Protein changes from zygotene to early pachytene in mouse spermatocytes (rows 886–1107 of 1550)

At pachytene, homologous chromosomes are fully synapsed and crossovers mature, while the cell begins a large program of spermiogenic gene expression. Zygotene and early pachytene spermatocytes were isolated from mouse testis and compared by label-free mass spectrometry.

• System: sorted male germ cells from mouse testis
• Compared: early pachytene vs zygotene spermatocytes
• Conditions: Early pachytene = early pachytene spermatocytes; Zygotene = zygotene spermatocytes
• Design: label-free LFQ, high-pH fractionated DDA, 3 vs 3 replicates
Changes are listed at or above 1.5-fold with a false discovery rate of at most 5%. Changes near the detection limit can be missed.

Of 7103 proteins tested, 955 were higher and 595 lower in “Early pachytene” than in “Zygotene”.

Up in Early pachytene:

| Gene | Fold | Replicates agreeing |
| --- | --- | --- |
| Neo1 | 2.1× | 3/3 |
| Coq8b | 2.1× | 3/3 |
| Oscp1 | 2.1× | 3/3 |
| Atf7ip | 2.1× | 3/3 |
| Snap47 | 2.1× | 3/3 |
| Lipe | 2.1× | 3/3 |
| Lrrc14 | 2.1× | 3/3 |
| Ssx2ip | 2.1× | 3/3 |
| Sall4 | 2.1× | 3/3 |
| Asb3 | 2.1× | 3/3 |
| Recql4 | 2.1× | 3/3 |
| Sipa1l2 | 2.1× | 3/3 |
| Tmem260 | 2× | 3/3 |
| Ift70a1 | 2× | 3/3 |
| Wwc2 | 2× | 3/3 |
| Nid1 | 2× | 3/3 |
| Topors | 2× | 3/3 |
| Mrpl17 | 2× | 3/3 |
| Mlf2 | 2× | 3/3 |
| Mpi | 2× | 3/3 |
| Ugt1a7 | 2× | 3/3 |
| Nufip1 | 2× | 3/3 |
| Hk2 | 2× | 3/3 |
| Galk2 | 2× | 3/3 |
| Cfap36 | 2× | 3/3 |
| Dgke | 2× | 3/3 |
| Lrrc49 | 2× | 3/3 |
| Tra2a | 2× | 3/3 |
| Zc3h14 | 2× | 3/3 |
| Phrf1 | 2× | 3/3 |
| Nemp1 | 2× | 3/3 |
| Cep72 | 2× | 3/3 |
| Champ1 | 2× | 3/3 |
| Arfgap3 | 2× | 3/3 |
| Gzf1 | 2× | 3/3 |
| Rrp36 | 2× | 3/3 |
| Znf629 | 2× | 3/3 |
| Timm10b | 2× | 3/3 |
| Pcnx3 | 2× | 3/3 |
| Arl3 | 2× | 3/3 |
| Ift80 | 2× | 3/3 |
| Cstpp1 | 2× | 3/3 |
| Aasdhppt | 2× | 3/3 |
| Trrap | 2× | 3/3 |
| Sorbs3 | 2× | 3/3 |
| Zmynd19 | 2× | 3/3 |
| Stk35 | 2× | 3/3 |
| Psip1 | 2× | 3/3 |
| Ammecr1l | 2× | 3/3 |
| Cndp2 | 2× | 3/3 |
| Wdr6 | 2× | 3/3 |
| Khdrbs1 | 1.9× | 3/3 |
| Dmap1 | 1.9× | 3/3 |
| Sephs2 | 1.9× | 3/3 |
| Calcoco1 | 1.9× | 3/3 |
| Tmem237 | 1.9× | 3/3 |
| Med16 | 1.9× | 3/3 |
| Pum1 | 1.9× | 3/3 |
| Srpk2 | 1.9× | 3/3 |
| Capza1 | 1.9× | 3/3 |
| Col4a1 | 1.9× | 3/3 |
| Ctdspl2 | 1.9× | 3/3 |
| Asrgl1 | 1.9× | 3/3 |
| Apba1 | 1.9× | 3/3 |
| Pnkd | 1.9× | 3/3 |
| Usp19 | 1.9× | 3/3 |
| Brms1 | 1.9× | 3/3 |
| Anxa1 | 1.9× | 3/3 |
| Wdr20 | 1.9× | 3/3 |
| Sccpdh | 1.9× | 3/3 |
| Bltp1 | 1.9× | 3/3 |
| Mrfap1 | 1.9× | 3/3 |
| Znf22 | 1.9× | 3/3 |
| Crat | 1.9× | 3/3 |
| Oat | 1.9× | 3/3 |
| Ift122 | 1.9× | 3/3 |
| Ttc21a | 1.9× | 3/3 |
| Tasor | 1.9× | 3/3 |
| G3bp1 | 1.9× | 3/3 |
| Rwdd4 | 1.9× | 3/3 |
| Ccdc117 | 1.9× | 3/3 |
| Znf207 | 1.9× | 3/3 |
| Spen | 1.9× | 3/3 |
| Oxa1l | 1.9× | 3/3 |
| Mpg | 1.9× | 3/3 |
| Dnaaf9 | 1.9× | 3/3 |
| Nid2 | 1.9× | 3/3 |
| Ddx4 | 1.9× | 3/3 |
| Fbxo38 | 1.9× | 3/3 |
| Bbs1 | 1.9× | 3/3 |
| Limd2 | 1.9× | 3/3 |
| Caprin1 | 1.9× | 3/3 |
| Smarcc1 | 1.9× | 3/3 |
| Tp53bp1 | 1.9× | 3/3 |
| Son | 1.9× | 3/3 |
| Xrcc4 | 1.9× | 3/3 |
| Spag7 | 1.9× | 3/3 |
| Ccnt1 | 1.9× | 3/3 |
| Ccdc61 | 1.9× | 3/3 |
| Tnc | 1.9× | 3/3 |
| Cbfa2t2 | 1.9× | 3/3 |
| Arl6 | 1.9× | 3/3 |
| Mrtfb | 1.9× | 3/3 |
| Isoc2a | 1.9× | 3/3 |
| Rbm15b | 1.9× | 3/3 |
| Rab34 | 1.9× | 3/3 |
| Pex13 | 1.9× | 3/3 |
| Prex1 | 1.9× | 3/3 |
| Ctsl | 1.9× | 3/3 |
| Rad18 | 1.9× | 3/3 |
| Lamc1 | 1.9× | 3/3 |

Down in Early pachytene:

| Gene | Fold | Replicates agreeing |
| --- | --- | --- |
| Nipsnap1 | 1.7× | 3/3 |
| Tspyl1 | 1.7× | 3/3 |
| Dip2a | 1.7× | 3/3 |
| Sorbs1 | 1.6× | 3/3 |
| Ndrg3 | 1.6× | 3/3 |
| Znf76 | 1.6× | 3/3 |
| Ifi30 | 1.6× | 3/3 |
| Rbpj | 1.6× | 3/3 |
| Lamb2 | 1.6× | 3/3 |
| Ncoa3 | 1.6× | 3/3 |
| Dzip3 | 1.6× | 3/3 |
| Ash2l | 1.6× | 3/3 |
| Cdyl2 | 1.6× | 3/3 |
| Pole4 | 1.6× | 3/3 |
| Cep41 | 1.6× | 3/3 |
| Inpp5f | 1.6× | 3/3 |
| Mrm3 | 1.6× | 3/3 |
| Brap | 1.6× | 3/3 |
| Farp1 | 1.6× | 2/2 |
| Cdc42se2 | 1.6× | 3/3 |
| Ostf1 | 1.6× | 3/3 |
| Ltn1 | 1.6× | 3/3 |
| Rpp25l | 1.6× | 3/3 |
| Abcc1 | 1.6× | 3/3 |
| Pycr1 | 1.6× | 3/3 |
| Man2b1 | 1.6× | 3/3 |
| Znf706 | 1.6× | 3/3 |
| Unc45a | 1.6× | 3/3 |
| Casp7 | 1.6× | 3/3 |
| Map4k5 | 1.6× | 3/3 |
| Stard4 | 1.6× | 3/3 |
| Srbd1 | 1.6× | 3/3 |
| Acaa1b | 1.6× | 3/3 |
| Uba5 | 1.6× | 3/3 |
| Rec8 | 1.6× | 3/3 |
| Stard3nl | 1.6× | 3/3 |
| Srp14 | 1.6× | 3/3 |
| Coa5 | 1.6× | 3/3 |
| Tut4 | 1.6× | 3/3 |
| Txlng | 1.6× | 3/3 |
| Impa2 | 1.6× | 3/3 |
| Gcat | 1.6× | 3/3 |
| Rab5a | 1.6× | 3/3 |
| Adam10 | 1.6× | 3/3 |
| Rdh13 | 1.6× | 3/3 |
| Rpgr | 1.6× | 3/3 |
| Tmprss12 | 1.6× | 3/3 |
| Phf6 | 1.6× | 3/3 |
| Pdcd2 | 1.6× | 3/3 |
| Pepd | 1.6× | 3/3 |
| Xpc | 1.6× | 3/3 |
| Rftn1 | 1.6× | 3/3 |
| Ncapg2 | 1.6× | 3/3 |
| Ppp1r21 | 1.6× | 3/3 |
| Men1 | 1.6× | 3/3 |
| Dtx2 | 1.6× | 3/3 |
| Epb41l2 | 1.6× | 3/3 |
| Tpst1 | 1.6× | 3/3 |
| Selenoh | 1.6× | 3/3 |
| Ganc | 1.6× | 3/3 |
| Shoc2 | 1.6× | 3/3 |
| Ankrd44 | 1.6× | 3/3 |
| Tmem256 | 1.6× | 3/3 |
| Sirt6 | 1.6× | 3/3 |
| Usp3 | 1.6× | 3/3 |
| Wdhd1 | 1.6× | 3/3 |
| Fbxo9 | 1.6× | 3/3 |
| Tpmt | 1.6× | 3/3 |
| Esf1 | 1.6× | 3/3 |
| Krit1 | 1.6× | 3/3 |
| Tuba3a | 1.6× | 3/3 |
| Klc3 | 1.6× | 3/3 |
| Nckap1 | 1.6× | 3/3 |
| Racgap1 | 1.6× | 3/3 |
| Gsk3b | 1.6× | 3/3 |
| Tax1bp3 | 1.6× | 3/3 |
| Lipt2 | 1.6× | 3/3 |
| Cnpy4 | 1.6× | 3/3 |
| Coq8a | 1.6× | 3/3 |
| Ldb1 | 1.6× | 3/3 |
| Mtrf1l | 1.6× | 3/3 |
| Dgkz | 1.6× | 3/3 |
| Ftl1 | 1.6× | 3/3 |
| Ddx47 | 1.6× | 3/3 |
| Papolg | 1.6× | 3/3 |
| Atrx | 1.6× | 3/3 |
| Tbrg4 | 1.6× | 3/3 |
| Ppil2 | 1.6× | 3/3 |
| Ptpra | 1.6× | 3/3 |
| Tpm4 | 1.6× | 3/3 |
| Pign | 1.6× | 3/3 |
| Dnph1 | 1.6× | 3/3 |
| Pitpnb | 1.6× | 3/3 |
| Ppt1 | 1.6× | 3/3 |
| Dxo | 1.6× | 3/3 |
| Rbbp7 | 1.6× | 3/3 |
| Ung | 1.6× | 3/3 |
| Colgalt1 | 1.6× | 3/3 |
| Adam17 | 1.6× | 3/3 |
| Dna2 | 1.6× | 3/3 |
| Pank3 | 1.6× | 3/3 |
| Brca1 | 1.6× | 3/3 |
| Inpp1 | 1.6× | 3/3 |
| Srpra | 1.6× | 3/3 |
| Suv39h2 | 1.6× | 3/3 |
| Gphn | 1.6× | 3/3 |
| Tubb4b | 1.6× | 3/3 |
| Dvl1 | 1.5× | 3/3 |
| Fam76a | 1.5× | 3/3 |
| Fntb | 1.5× | 3/3 |
| Rnf31 | 1.5× | 3/3 |